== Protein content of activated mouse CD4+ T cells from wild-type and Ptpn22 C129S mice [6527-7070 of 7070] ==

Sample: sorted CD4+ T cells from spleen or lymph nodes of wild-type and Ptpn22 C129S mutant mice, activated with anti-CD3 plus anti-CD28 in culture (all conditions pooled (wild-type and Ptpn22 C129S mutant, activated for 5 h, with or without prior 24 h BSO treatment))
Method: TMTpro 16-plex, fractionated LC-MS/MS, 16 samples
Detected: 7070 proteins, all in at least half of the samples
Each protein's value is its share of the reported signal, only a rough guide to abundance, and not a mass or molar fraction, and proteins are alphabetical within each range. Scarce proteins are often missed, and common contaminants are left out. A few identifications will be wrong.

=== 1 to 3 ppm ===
Aagab
Abca3
Abtb2
Acbd6
Acd
Aen
Airim
Akip1
Aktip
Alg14
Alox12
Amz2
Anapc10
Angptl3
Ankrd10
Ankrd52
Ap4b1
Ap4m1
Apc
Apex2
Arap3
Arel1
Arhgap11a
Arhgap39
Arid3a
Ark2n
Atf4
Atg16l2
Atp6v1f
Atp7a
Atp8a2
Atxn1
Axin1
Azi2
Bcl3
Bhlhe40/Bhlhe41
Bin3
Bltp3a
Bmal1
Brwd3
Btbd1
Btbd10
Bub1b
Calhm2
Cbr2
Cbx2
Cbx6
Ccdc167
Ccdc91
Ccny
Cd200r1
Cdc42bpb
Cdc42bpg
Cdca7
Cdca8
Cdk5rap1
Cdkn2c
Cemip2
Cenpp
Cep19
Cep295
Cep70
Chic2/Chic1
Chpf2
Chtf18
Ciao2b
Cinp
Clca3a1
Cmtm7
Cmtr2
Cnksr3
Cog8
Cox14
Cox6a1
Cr2
Cradd
Ctbp2
Cyp4f13
Dcaf15
Dclk1
Dclk2
Dcun1d4
Ddhd1
Ddx11
Depdc5
Dgkh
Dgkq
Dhrsx
Diaph3
Dna2
Dnajb2
Dnase1l1
Dnmt3b
Dpy19l4
DSCC1
Dus1l
Dusp11
Eef2kmt
Efcab14
Egln1
Entr1
Epb42
Epcam
Eppk1
Evi5l
Faap100
Fads1
Fam241a
Fbxl15
Fbxl3
Fdft1
Ferry3
Fez2
Fhip2b
Fhl2
Fmo2
Galnt3
Galnt4
Gamt
Gda
Gnb4
Gpat4
Gprasp1
Grcc10
Grk5
Gtpbp3
Gtpbp6
Herc3
Hmbox1
Hmg20b
Hpse
Hs2st1
Hypk
Ifi205a
Il17ra
Il2
Il27ra
Il6st
Ing2
Inpp5a
Ip6k1
Iqsec1
Irs2
Isoc2b
Itga5
Itga9
Jun
Kat6b
Kcmf1
Kdm8
Kif1c
Kynu
Lamtor5
Lipt1
Llgl2
Lrrc25
Ltbp1
Lysmd1/Lysmd2
Lysmd3
Map3k20
Mapk12
Mapk8
Mbd4
Mcoln1
Med7
Metap1d
Miga1
Mospd3
Mplkip
Msantd2
Mterf3
Mthfd2l
Myo10
Naip2
Napepld
Nav1
Ncam1
Ndor1
Ndufaf3
Nedd8
Neu1
Neu3
Ngrn
Nhlrc3
Nsl1
Nt5dc2
Nthl1
Nudt19
Nudt8
Oaf
Oasl2
Ogdhl
Optn
Parl
Pcgf1
Pclaf
Pde4dip
Pde7a
Pdxp
Pex10
Pfkfb2
Phf20
Phka2
Phkb
Phldb3
Pias2
Pigg
Pigx
Pls3
Pnpla2
Polm
Polr3k
Ppfibp2
Ppm1k
Ppp2ca
Ppp2r2d
Ppt2
Praf2
Prc1
Prodh
Pros1
Proser1
Prpf40b
Psmb5
Ptk2
Ptp4a3
Pwwp2a
Transmembrane protein C16orf54 homolog (Q8C708)
Bombesin receptor-activated protein C6orf89 homolog (Q99KU6)
Rab12
Rab39a
Rad9a
Rap1gap2
Rbm12b1
Rbm4
Rc3h1/Rc3h2
Rest
Rexo1
Rhag
Ripor1
Rnf115
Rnf121
Rnf138
Rnf139
Rnf34
Rnf6
Rrm2
Rrp36
Rundc1
Saysd1
Scap
Scart2
Sepsecs
Serac1
Sergef
Setd5
Sh2b1
Shpk
Sirpa
Sirt4
Sla2
Slc25a16
Slc26a2
Slc27a6
Slc37a1
Slc37a4
Slc66a3
Slf2
Slx4ip
Snap47
Snapc2
Snx11
Snx33
Sorbs2
Sort1
Sos2
Sparc
Spryd3
Stab2
Ston1
Strada
Styx
Sufu
Szt2
Tab1
Tacc3
Taf13
Taf4b
Tbc1d23
Tbc1d30
Tfdp1
Thap7
Tlr7
Tmc6
Tmcc3
Tmed1
Tmed8
Tmem154
Tmem68
Tmem70
Tmem94
Tmem97
Tmtc4
Tnf
Tns1
Togaram1
Tppp3
Traf4
Trav6n-6
Trerf1
Trim10
Trim3
Trit1
Tshz1
Ttc28
Txnip
Txnl4b
Ube2j2
Ube2q2
Ube2s
Ube3d
Ubl7
Unkl
Upf3a
Usp11
Usp12
Usp22/Usp27x
Usp33
Usp42
Utp14b
Uxs1
Vps37c
Wdr20
Wdr7
Wrap73
Xrcc4
Ybx3
Yrdc
Zbtb21
Zbtb9
Zc3h7b
Zcchc10
Zfp317
Zfp397
Zfp646
Zkscan3
Zmat5
Zmym1
Znf496
Znf710
Znhit2
Znrd2
Zwilch

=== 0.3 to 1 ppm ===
2200002D01Rik
Abca2
Abcb1b
Abhd17a
Abl2
Adck2
Adcy6
Afap1
Ago3
Anapc16
Arhgef12
Arhgef5
Arl13b
Armcx3
Atg14
Atp13a2
Atpaf2
Bcl2a1b
Bcorl1
Btbd2
Cadm1
Ccdc97
Ccl6
Ccnb2
Cd5l
Cdadc1
Cdk4
Cep290
Cep76
Cerk
Coq10a
Cp
Cpb1
Dennd5b
Desi2
Dsg2
Efcab7
Eme1
Emilin1
Entpd4
Epb41l3
Epb41l5
Ephx2
Espl1
Eurl
Fads3
Fam185a
Fam193b
Fam222b
Fan1
Frmd4a
Fuca2
Gm12185
Gpam
Hax1
Hivep3
Hmgcs2
Ifnar1
Ift25
Ilrun
Insr
Ints6l
Itgb5
Jade3
Kctd1
Kras
Lats2
Leng1
Lrrk2
Lztr1
Macroh2a2
Man2a2
Mapkbp1
Mbd6
Mcph1
Mertk
Mettl18
Mettl9
Mier3
Mis12
Mtf1
Mthfr
Mvk
Myo6
Myom1
Nadsyn1
Nf1
Nid2
Nlrc4
Nme6
Notch2
Npat
Npl
Nprl2
Nprl3
Nrbf2
Nrxn1
P33monox
Pabir1
Pard6b
Parp12
Parva
Pdp2
Per1
Pias3
Pip4p2
Plekha7
Plxnd1
Pmvk
Ppcdc
Ppp1r35
Ppp1r37
Prdm15
Prrc2b
Pter
Ptpdc1
Protein C1orf43 homolog (Q8R092)
Rab3il1
Rara
Rbbp8
Rbm18
Rfesd
Rgp1
Sdcbp2
Septin4
Sft2d2
Sipa1l2
Slc27a1
Slc39a14
Slc9a6
Sox6/Sox5
Spindoc
Stk3
Syngr2
Tjp3
Tlr2
Tmcc2
Tnfrsf14
Tsr3
Wdcp
Ydjc
Zbtb24
Zbtb4
Zfp280b
Zkscan1
Znf628
Zscan29
Zxdb

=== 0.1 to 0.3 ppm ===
Agl
Angptl2
Ankib1
Arl11
Atxn7l2
Bicdl1
Ccdc15
Cdca5
Cfl2
Dcxr
Dhx32
Ece1
Fam219b
Fbxo30
Fmnl2
Gpc1
Ift22
Ireb2
Jrkl
Klhl42
Lrrc8b
Myo1b
N4bp1
Nfia
Niban3
Oplah
Plod1
Prtn3
Qpctl
Ric1
Rnf146
Samd4b
Senp8
Septin5
Simc1
Tfap4
Tmem259
Tnfsf14
Trim13
Txnrd3
Zswim4

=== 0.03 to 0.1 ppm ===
Ercc6l2
Mterf1a/Mterf1b